Plasmodium falciparum PF3D7_1336200, Uncharacterized protein [Q8IDW9]

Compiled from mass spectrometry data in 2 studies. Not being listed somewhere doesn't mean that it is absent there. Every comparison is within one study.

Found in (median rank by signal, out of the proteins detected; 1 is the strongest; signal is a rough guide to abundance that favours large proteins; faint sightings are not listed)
gametocytes — rank 2000 of 4300 (1 study)
cultured cells — rank 2300 of 4100 (1 study)

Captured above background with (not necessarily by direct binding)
streptavidin pull-downs from Plasmodium falciparum PfPhIL1-BirA-GFP blood-stage parasites vs streptavidin pull-downs from Plasmodium falciparum 3D7 blood-stage parasites | PhIL1-BirA-GFP with biotin vs wild-type 3D7 with biotin | 3.1× (n=2)